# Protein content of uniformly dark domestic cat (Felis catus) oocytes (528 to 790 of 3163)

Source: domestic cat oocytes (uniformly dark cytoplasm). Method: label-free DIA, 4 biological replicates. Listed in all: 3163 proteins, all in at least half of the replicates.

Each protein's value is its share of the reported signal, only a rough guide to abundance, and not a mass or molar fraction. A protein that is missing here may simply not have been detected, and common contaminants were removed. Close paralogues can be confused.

rank	gene	protein_id	name	amount (%)	found_in
528	ACSL1	A0A2I2UNC2	Long-chain-fatty-acid--CoA ligase	0.02	4/4
529	DYNLRB1	M3VY92	Dynein light chain roadblock	0.02	4/4
530	SF3B1	A0A2I2UZX4	Splicing factor 3B subunit 1	0.019	4/4
531	RUVBL1	M3WAA5	RuvB-like helicase	0.019	4/4
532	ARF5	A0A2I2UCV7	ADP-ribosylation factor	0.019	4/4
533	LOC101093299	A0A2I2UG75	NAC-A/B domain-containing protein	0.019	4/4
534	NDUFV2	A0A337RZR2	NADH dehydrogenase [ubiquinone] flavoprotein 2, mitochondrial	0.019	4/4
535	CZIB	M3XEK6	CXXC motif containing zinc binding protein	0.019	4/4
536	CB3H15orf48	A0A2I2UD18	Chromosome B3 C15orf48 homolog	0.019	4/4
537	CAMK2A	M3WEF9	Small ribosomal subunit protein uS11	0.019	4/4
538	DYNC1LI1	M3W8M1	Dynein light intermediate chain	0.019	4/4
539	BCAT1	A0A337S419	Branched-chain-amino-acid aminotransferase	0.019	4/4
540	HNRNPC	A0A337S0Y6	RRM domain-containing protein	0.019	4/4
541	CLPTM1	M3W2V0	Apolipoprotein E	0.019	4/4
542	HSPA4L	M3W9Y3	Heat shock 70 kDa protein 4L	0.019	4/4
543	RPS6	M3VYQ2	Small ribosomal subunit protein eS6	0.019	4/4
544	DDT	M3WBD6	D-dopachrome decarboxylase	0.019	4/4
545	HNRNPM	A0A5F5XQH4	Heterogeneous nuclear ribonucleoprotein M	0.019	4/4
546	ATP1A1	A0A2I2UGY1	Sodium/potassium-transporting ATPase subunit alpha	0.019	4/4
547	COL6A1	M3WLD9	Collagen alpha-1(VI) chain	0.019	4/4
548	PIN1	M3WBB6	Peptidyl-prolyl cis-trans isomerase	0.019	4/4
549	C5orf34	A0A337SP99	Polyadenylate-binding protein-interacting protein 1	0.019	4/4
550	GARS1	M3WF28	Glycine--tRNA ligase	0.019	4/4
551	SLC30A9	M3WTP8	Proton-coupled zinc antiporter SLC30A9, mitochondrial	0.019	4/4
552	SIL1	A0A5F5XI33	Nucleotide exchange factor SIL1	0.019	4/4
553	STMN1	M3WVG9	Stathmin	0.019	4/4
554	RPL35A	A0A337SK14	Large ribosomal subunit protein eL33	0.019	3/4
555	MCM5	M3WJK6	DNA replication licensing factor MCM5	0.019	4/4
556	DDX39B	A0A2I2U6G2	Spliceosome RNA helicase DDX39B	0.019	4/4
557	KYAT3	M3W8I7	Kynurenine--oxoglutarate transaminase 3	0.019	4/4
558	TBCD	M3WJY1	Tubulin-specific chaperone D	0.019	4/4
559	RALA	M3WV28	small monomeric GTPase	0.018	4/4
560	COL1A1	M3W2F5	Collagen type I alpha 1 chain	0.018	4/4
561	RPS9	M3WJZ7	Small ribosomal subunit protein uS4	0.018	4/4
562	LOC101100266	A0A2I2UCG4	Cytochrome c oxidase subunit	0.018	4/4
563	RBBP7	A0A337SQA9	RB binding protein 7, chromatin remodeling factor	0.018	4/4
564	PGRMC2	M3XE48	Membrane-associated progesterone receptor component 1	0.018	4/4
565	SUGT1	M3W484	SGT1 homolog, MIS12 kinetochore complex assembly cochaperone	0.018	4/4
566	BMP15	M3X5B8	Bone morphotic protein 15	0.018	4/4
567	MYH10	A0A2I2UK71	Myosin-10	0.018	4/4
568	SQSTM1	M3WL63	Sequestosome-1	0.018	4/4
569	PTK2	A0A2I2UMM7	Focal adhesion kinase 1	0.018	4/4
570	ARL2	A0A2I2UTU7	ADP-ribosylation factor-like protein 2	0.018	4/4
571	LGALS3	A0A337S4Q5	Galectin	0.018	4/4
572	EIF4A2	M3WJN3	RNA helicase	0.018	4/4
573	RNPEP	M3VUS6	Aminopeptidase B	0.018	4/4
574	PDCD6	A0A2I2UD44	Programmed cell death protein 6	0.018	4/4
575	FBXW12	A0A5F5XLR9	F-box and WD repeat domain containing 12	0.018	4/4
576	FLOT1	M3W869	Flotillin	0.018	4/4
577	RPS15A	M3WDL6	Small ribosomal subunit protein uS8	0.018	4/4
578	DDOST	M3VVE9	Dolichyl-diphosphooligosaccharide--protein glycosyltransferase 48 kDa subunit	0.018	4/4
579	LAMTOR1	M3W3V5	Ragulator complex protein LAMTOR1	0.018	4/4
580	CBX1	M3W573	Chromobox 1	0.018	4/4
581	AMACR	M3WPD9	Alpha-methylacyl-CoA racemase	0.018	4/4
582	NDUFB10	M3WFN7	NADH dehydrogenase [ubiquinone] 1 beta subcomplex subunit 10	0.018	4/4
583	AIMP1	M3WHU2	Aminoacyl tRNA synthetase complex interacting multifunctional protein 1	0.018	4/4
584	CDC37	M3WBF7	Hsp90 co-chaperone Cdc37	0.018	4/4
585	PAICS	A0A2I2U1Y2	Bifunctional phosphoribosylaminoimidazole carboxylase/phosphoribosylaminoimidazole succinocarboxamide synthetase	0.017	4/4
586	NPM1	A0A2I2V1F6	Nucleophosmin	0.017	4/4
587	GSN	A0A5F5XIG6	Gelsolin	0.017	4/4
588	RPL7A	A0A2I2U4W2	60S ribosomal protein L7a	0.017	4/4
589	DMRTC2	A0A337SMT8	Small ribosomal subunit protein eS19	0.017	4/4
590	MLYCD	A0A337RXA7	Malonyl-CoA decarboxylase, mitochondrial	0.017	4/4
591	MTCH1	M3VVZ6	Mitochondrial carrier homolog 1	0.017	4/4
592	RNF114	M3X765	E3 ubiquitin-protein ligase RNF114	0.017	4/4
593	CAPZB	A0A337S7D7	F-actin-capping protein subunit beta	0.017	4/4
594	CTNNB1	M3W0E4	Catenin beta 1	0.017	4/4
595	MFF	A0A337S3V7	Mitochondrial fission factor	0.017	4/4
596	AHSA1	M3VX03	Activator of 90 kDa heat shock protein ATPase homolog 1	0.017	4/4
597	PDIA5	M3VVP1	Protein disulfide-isomerase A5	0.017	4/4
598	TCL1B	M3WPE9	TCL1 family AKT coactivator B	0.017	4/4
599	UQCRC2	M3W8B7	Cytochrome b-c1 complex subunit 2, mitochondrial	0.017	4/4
600	EPHX2	M3WKP1	Bifunctional epoxide hydrolase 2	0.017	4/4
601	PSMD6	M3VV10	26S proteasome non-ATPase regulatory subunit 6	0.017	4/4
602	RPL17	Q5XTY7	Large ribosomal subunit protein uL22	0.017	4/4
603	DNAJC13	A0A2I2UIN5	DnaJ heat shock protein family (Hsp40) member C13	0.017	4/4
604	ACADSB	M3W0B5	Short/branched chain specific acyl-CoA dehydrogenase, mitochondrial	0.017	4/4
605	PSMA6	M3WV20	Proteasome subunit alpha type	0.017	4/4
606	OLA1	A0A2I2UH11	Obg-like ATPase 1	0.017	4/4
607	COL6A3	A0A337S4V9	Collagen type VI alpha 3 chain	0.017	4/4
608	CNDP2	M3W9A2	Cytosolic non-specific dipeptidase	0.017	4/4
609	RPS13	A0A2I2U4A9	Small ribosomal subunit protein uS15	0.017	4/4
610	LETM1	A0A5F5Y4I6	Mitochondrial proton/calcium exchanger protein	0.017	4/4
611	GSTZ1	A0A2I2UUQ5	Maleylacetoacetate isomerase	0.017	4/4
612	COL6A2	A0A2I2U2C4	Collagen alpha-2(VI) chain	0.017	4/4
613	PSMA7	M3W006	Proteasome subunit alpha type	0.017	4/4
614	SNX12	A0A337SIT8	Sorting nexin 12	0.016	4/4
615	GPX1	A0A2I2UII4	Glutathione peroxidase	0.016	4/4
616	STX12	M3X2I4	Syntaxin-12	0.016	4/4
617	SDHB	A0A5F5XPK2	Succinate dehydrogenase [ubiquinone] iron-sulfur subunit, mitochondrial	0.016	4/4
618	NDUFC2	M3XBJ5	NADH dehydrogenase [ubiquinone] 1 subunit C2	0.016	4/4
619	SNX1	M3W1Q3	Sorting nexin-1	0.016	4/4
620	CDS2	A0A5F5XTP7	Phosphatidate cytidylyltransferase	0.016	4/4
621	PSMB1	A0A5F5XQW5	Proteasome subunit beta type-1	0.016	4/4
622	ARPC2	M3VYD8	Arp2/3 complex 34 kDa subunit	0.016	4/4
623	PSME1	M3W4B6	Proteasome activator complex subunit 1	0.016	4/4
624	ARHGAP1	A0A2I2UJ77	Rho GTPase activating protein 1	0.016	4/4
625	SRSF7	A0A337S0V0	Serine/arginine-rich splicing factor 7	0.016	4/4
626	HDGF	M3WBK4	Heparin binding growth factor	0.016	4/4
627	KPNB1	M3WXK0	Importin subunit beta-1	0.016	4/4
628	GDF9	M3WGX0	Growth/differentiation factor 9	0.016	4/4
629	RAC1	A0A5F5Y0D7	small monomeric GTPase	0.016	4/4
630	DARS1	M3WKG0	Aspartate--tRNA ligase, cytoplasmic	0.016	4/4
631	BPHL	A0A337S7K5	Biphenyl hydrolase like	0.016	4/4
632	NPEPPS	M3X5Z4	Aminopeptidase	0.016	4/4
633	IQGAP1	A0A2I2UQN3	Ras GTPase-activating-like protein IQGAP1	0.016	4/4
634	MACROH2A1	M3X3U0	Core histone macro-H2A	0.016	4/4
635	SFPQ	A0A337SJM7	Splicing factor proline and glutamine rich	0.016	4/4
636	NHERF1	A0A2I2UP60	Na(+)/H(+) exchange regulatory cofactor NHE-RF	0.016	4/4
637	ARCN1	A0A337SNU7	Coatomer subunit delta	0.016	4/4
638	PTPA	A0A337SL89	Serine/threonine-protein phosphatase 2A activator	0.016	4/4
639	CNPY2	M3WG69	Canopy FGF signaling regulator 2	0.016	4/4
640	ACTC1	M3WK07	Actin alpha cardiac muscle 1	0.016	4/4
641	HNRNPR	M3WPB2	Heteroous nuclear ribonucleoprotein R	0.016	4/4
642	SCAMP2	A0A5F5Y5X9	Secretory carrier-associated membrane protein	0.016	4/4
643	GRPEL1	M3X6X8	GrpE protein homolog	0.016	4/4
644	RALB	M3WYA0	small monomeric GTPase	0.016	4/4
645	GALK1	A0A337SIE8	Galactokinase	0.016	4/4
646	SLC25A20	M3X6S7	Mitochondrial carnitine/acylcarnitine carrier protein	0.016	4/4
647	OXCT1	M3W3N3	Succinyl-CoA:3-ketoacid-coenzyme A transferase	0.016	4/4
648	PSMC3	A0A337SBG2	26S proteasome regulatory subunit 6A	0.016	4/4
649	NPTX2	M3W238	Neuronal pentraxin 2	0.016	4/4
650	SEL1L	A0A2I2UX10	SEL1L adaptor subunit of ERAD E3 ubiquitin ligase	0.016	4/4
651	CYB5A	A0A337S298	Cytochrome b5	0.016	4/4
652	RPL24	Q66WF5	Large ribosomal subunit protein eL24	0.015	4/4
653	TBCA	A0A2I2UE83	Tubulin-specific chaperone A	0.015	4/4
654	PABPC4	A0A2I2UUL7	Polyadenylate-binding protein	0.015	4/4
655	TMEM106A	A0A337STK1	Transmembrane protein 106A	0.015	4/4
656	MAP2K1	M3X621	Dual specificity mitogen-activated protein kinase kinase 1	0.015	4/4
657	NAXE	M3W642	NAD(P)H-hydrate epimerase	0.015	4/4
658	ANXA1	M3WM96	Annexin	0.015	4/4
659	HACL1	A0A2I2U347	2-hydroxyacyl-CoA lyase	0.015	4/4
660	RPS10	M3WMF9	Small ribosomal subunit protein eS10	0.015	4/4
661	SNRPD3	A0A337SKF2	Small nuclear ribonucleoprotein Sm D3	0.015	4/4
662	PRPSAP1	M3WV34	Phosphoribosyl pyrophosphate synthetase associated protein 1	0.015	4/4
663	PDK3	A0A337RZ08	Protein-serine/threonine kinase	0.015	4/4
664	SCG3	M3WH66	Secretogranin-3	0.015	4/4
665	RPL9	M3WGN1	Large ribosomal subunit protein uL6	0.015	4/4
666	RPS12	A0A2I2U1K1	40S ribosomal protein S12	0.015	4/4
667	USP5	M3W1X0	Ubiquitin carboxyl-terminal hydrolase	0.015	4/4
668	SRSF2	A0A337SID0	Serine/arginine-rich splicing factor 2	0.015	4/4
669	VWA8	M3W3T8	von Willebrand factor A domain-containing protein 8	0.015	4/4
670	PRXL2A	A0A2I2UL05	Peroxiredoxin-like 2A	0.015	4/4
671	UBFD1	A0A337SNQ3	Ubiquitin domain-containing protein UBFD1	0.015	4/4
672	NCSTN	A0A337S9P8	Nicastrin	0.015	4/4
673	RTCB	M3XE87	RNA-splicing ligase RtcB homolog	0.015	4/4
674	HTATIP2	A0A2I2URD4	Oxidoreductase HTATIP2	0.015	4/4
675	FDXR	A0A337SC14	NADPH:adrenodoxin oxidoreductase, mitochondrial	0.015	4/4
676	PCCB	A0A2I2UM55	Propionyl-CoA carboxylase beta chain, mitochondrial	0.015	4/4
677	PSMD4	A0A2I2V018	26S proteasome non-ATPase regulatory subunit 4	0.015	4/4
678	LOC101085428	A0A2I2UP08	Sushi domain-containing protein	0.015	3/4
679	RRAGC	M3WBW0	Ras-related GTP-binding protein	0.015	4/4
680	NLRP14	M3WF68	NLR family pyrin domain containing 14	0.014	4/4
681	COPA	M3W182	Coatomer subunit alpha	0.014	4/4
682	CDC42	A0A337SRW5	Cell division control protein 42 homolog	0.014	4/4
683	CC1H1orf50	M3WGI0	Chromosome C1 C1orf50 homolog	0.014	4/4
684	MTCH2	M3X0I4	Mitochondrial carrier homolog 2	0.014	4/4
685	PSMB6	A0A2I2U3F3	Proteasome subunit beta	0.014	4/4
686	DPYSL3	A0A337SFI8	Dihydropyrimidinase like 3	0.014	4/4
687	ZAR1L	A0A2I2V276	Zygote arrest 1 like	0.014	4/4
688	FUS	M3X5Q2	RNA-binding protein FUS	0.014	4/4
689	PAFAH1B3	A0A337SIZ0	Platelet-activating factor acetylhydrolase IB subunit alpha1	0.014	4/4
690	FLOT2	A0A2I2UNG0	Flotillin	0.014	4/4
691	TJP1	A0A2I2UHB4	Zona occludens protein 1	0.014	4/4
692	FKBP1A	A0A2I2UG00	peptidylprolyl isomerase	0.014	4/4
693	ANP32B	M3WNH4	Acidic leucine-rich nuclear phosphoprotein 32 family member	0.014	4/4
694	AGPAT5	A0A5F5XZE6	1-acylglycerol-3-phosphate O-acyltransferase 5	0.014	4/4
695	IARS2	M3VYT4	Isoleucine--tRNA ligase, mitochondrial	0.014	4/4
696	LOC101100421	A0A5F5XWS7	Proline dehydrogenase	0.014	4/4
697	HSD17B6	M3VVL6	Hydroxysteroid 17-beta dehydrogenase 6	0.014	4/4
698	SLC25A24	M3VW64	Mitochondrial adenyl nucleotide antiporter SLC25A24	0.014	4/4
699	DIAPH1	A0A5F5Y676	Protein diaphanous homolog 1	0.014	4/4
700	GDI2	M3WHB4	Rab GDP dissociation inhibitor	0.014	4/4
701	DDX17	A0A2I2U5K7	RNA helicase	0.014	4/4
702	SNRPE	A0A2I2UMK4	Small nuclear ribonucleoprotein E	0.014	4/4
703	FAHD2A	A0A2I2UKU1	Fumarylacetoacetate hydrolase domain containing 2A	0.014	4/4
704	LOC101096876	A0A2I2UIH9	Cytochrome c oxidase subunit 6C	0.014	3/4
705	IZUMO1R	A0A2I2U806	IZUMO1 receptor JUNO	0.014	4/4
706	SDCBP	M3X7T2	Syndecan binding protein	0.014	4/4
707	FDPS	A0A2I2U0E2	Farnesyl pyrophosphate synthase	0.014	4/4
708	ALG9	A0A5F5XF18	Mannosyltransferase	0.014	4/4
709	A0A5F5XKU3	A0A5F5XKU3	Ig-like domain-containing protein	0.014	4/4
710	DPYSL2	A0A2I2UQR1	Dihydropyrimidinase-related protein 2	0.014	4/4
711	COA3	M3WIA4	Cytochrome c oxidase assembly factor 3	0.014	4/4
712	EPRS1	M3VYT1	Bifunctional glutamate/proline--tRNA ligase	0.014	4/4
713	GART	M3WB84	Trifunctional purine biosynthetic protein adenosine-3	0.014	4/4
714	GSS	A0A337SJ23	Glutathione synthetase	0.014	4/4
715	TFAM	A0A2I2UA47	Transcription factor A, mitochondrial	0.013	4/4
716	GNB4	A0A2I2U2P0	G protein subunit beta 4	0.013	4/4
717	PSMC1	A0A2I2UUT8	26S proteasome regulatory subunit 4	0.013	4/4
718	NDRG3	A0A2I2UDW4	Protein NDRG2	0.013	4/4
719	HNRNPL	A0A2I2UJ00	Heteroous nuclear ribonucleoprotein L	0.013	4/4
720	TALDO1	A0A5F5XJB4	Transaldolase	0.013	4/4
721	ATP6AP1	M3WF16	ATPase H+ transporting accessory protein 1	0.013	4/4
722	KTN1	M3XBS6	Kinectin 1	0.013	4/4
723	PSMC2	M3VV51	26S proteasome regulatory subunit 7	0.013	4/4
724	RPL23	M3WKT7	Large ribosomal subunit protein uL14	0.013	4/4
725	HEXB	P49614	Beta-hexosaminidase subunit beta	0.013	4/4
726	LOC109503558	M3X7H4	Cytochrome c domain-containing protein	0.013	4/4
727	PREB	A0A337S058	Prolactin regulatory element-binding protein	0.013	4/4
728	PSMA5	A0A2I2UNM4	Proteasome subunit alpha type	0.013	4/4
729	VPS13A	M3VVC1	Vacuolar protein sorting 13 homolog A	0.013	4/4
730	ANPEP	M3WAK1	Aminopeptidase	0.013	4/4
731	OCIAD1	M3X1S5	OCIA domain-containing protein 1	0.013	4/4
732	PPOX	M3WN79	Protoporphyrinogen oxidase	0.013	4/4
733	SCFD1	A0A5F5XMV6	Sec1 family domain-containing protein 1	0.013	4/4
734	DDAH1	A0A2I2U3S0	Dimethylarginine dimethylaminohydrolase 1	0.013	4/4
735	IDH2	M3X0N0	Isocitrate dehydrogenase	0.013	4/4
736	A0A337SQX8	A0A337SQX8	Granzyme M	0.013	4/4
737	PSMC5	M3W0G3	26S proteasome regulatory subunit 8	0.013	4/4
738	SHOC2	A0A337SSD8	Leucine-rich repeat protein SHOC-2	0.013	4/4
739	LOC123385946	A0A337SVQ1	UBC core domain-containing protein	0.013	4/4
740	PSMD2	M3W8D9	26S proteasome non-ATPase regulatory subunit 2	0.013	4/4
741	FMR1	M3W7C6	Fragile X messenger ribonucleoprotein 1	0.013	4/4
742	PSMC4	M3VVV5	26S proteasome regulatory subunit 6B	0.013	4/4
743	RDH12	A0A5F5XYJ1	NADP-retinol dehydrogenase	0.013	4/4
744	NUP54	A0A2I2ULW0	54 kDa nucleoporin	0.013	4/4
745	TTLL12	M3WGD7	Tubulin tyrosine ligase like 12	0.013	4/4
746	LOC101093986	A0A2I2UEY8	40S ribosomal protein S27	0.013	4/4
747	CSE1L	A0A337S343	Exportin-2	0.013	4/4
748	NDUFS3	A0A2I2U833	NADH dehydrogenase [ubiquinone] iron-sulfur protein 3, mitochondrial	0.013	4/4
749	YWHAG	M3VWG1	Tyrosine 3-monooxygenase/tryptophan 5-monooxygenase activation protein gamma	0.013	4/4
750	PFDN6	M3XFX0	Prefoldin subunit 6	0.013	4/4
751	ATP6V1B2	A0A2I2V4V3	Vacuolar proton pump subunit B	0.013	4/4
752	ATP5PB	M3WS49	ATP synthase subunit b	0.013	4/4
753	YWHAB	M3WFK3	Tyrosine 3-monooxygenase/tryptophan 5-monooxygenase activation protein beta	0.013	4/4
754	ACSL3	M3WFT1	long-chain-fatty-acid--CoA ligase	0.013	4/4
755	CKAP4	A0A2I2U8E3	Cytoskeleton associated protein 4	0.013	4/4
756	CTNND1	A0A2I2UZ44	Catenin delta 1	0.013	4/4
757	UQCRFS1	M3X4Y3	Cytochrome b-c1 complex subunit Rieske, mitochondrial	0.013	4/4
758	ATP6V1A	M3X6U5	V-type proton ATPase catalytic subunit A	0.013	4/4
759	RAB4B	A0A5F5XRP9	Ras-related protein Rab-4	0.013	4/4
760	ADSS2	M3X6H1	Adenylosuccinate synthetase isozyme 2	0.013	4/4
761	ACADM	M3XEK3	Medium-chain specific acyl-CoA dehydrogenase, mitochondrial	0.013	4/4
762	RANBP1	A0A5F5XX72	Ran-specific GTPase-activating protein	0.013	4/4
763	RPL26	M3WES0	Ribosomal protein L26	0.013	4/4
764	ESYT1	M3WLH6	Extended synaptotagmin-1	0.013	4/4
765	GFUS	M3VVW7	GDP-L-fucose synthase	0.013	4/4
766	IDH3G	A0A2I2V4K1	Isocitrate dehydrogenase	0.013	4/4
767	COX7A2L	A0A2I2UF99	Cytochrome c oxidase subunit 7A2-like, mitochondrial	0.013	4/4
768	DDX5	A0A337SAE1	Probable ATP-dependent RNA helicase DDX5	0.013	4/4
769	COPZ1	A0A337SXI9	Coatomer subunit zeta	0.012	4/4
770	MYDGF	A0A2I2V0Q8	Myeloid derived growth factor	0.012	4/4
771	UQCRC1	M3VXW7	Cytochrome b-c1 complex subunit 1, mitochondrial	0.012	4/4
772	HPRT1	A0A337SWZ9	Hypoxanthine phosphoribosyltransferase	0.012	4/4
773	CDK1	M3WLP7	Cyclin dependent kinase 1	0.012	4/4
774	LSM8	A0A2I2UY34	U6 snRNA-associated Sm-like protein LSm8	0.012	4/4
775	GDAP1	M3WJY6	Ganglioside-induced differentiation-associated protein 1	0.012	4/4
776	DNAJA2	M3X8T9	DnaJ homolog subfamily A member 2	0.012	4/4
777	FLNA	A0A2I2V3V8	Filamin A	0.012	4/4
778	RBBP5	A0A5F5XNB4	Retinoblastoma-binding protein 5	0.012	4/4
779	REEP4	A0A337SFE5	Receptor expression-enhancing protein	0.012	4/4
780	RAB14	M3WTD7	Ras-related protein Rab-14	0.012	4/4
781	TXNL1	A0A2I2UAG5	Thioredoxin-like protein 1	0.012	4/4
782	ATP5MK	M3VYE9	ATP synthase membrane subunit DAPIT	0.012	4/4
783	SRSF6	A0A2I2U0U0	Serine and arginine rich splicing factor 6	0.012	4/4
784	NPC1	A0A2I2UCH5	NPC intracellular cholesterol transporter 1	0.012	4/4
785	PRPS2	M3WGN3	Ribose-phosphate pyrophosphokinase 2	0.012	4/4
786	ITGB1	M3WPL0	Integrin beta	0.012	4/4
787	ALDOC	A0A2I2V3I1	Fructose-bisphosphate aldolase	0.012	4/4
788	ABHD14B	A0A337RXE3	Putative protein-lysine deacylase ABHD14B	0.012	4/4
789	NUMA1	A0A2I2ULA8	Nuclear mitotic apparatus protein 1	0.012	4/4
790	RAB27A	A0A2I2UDJ9	small monomeric GTPase	0.012	4/4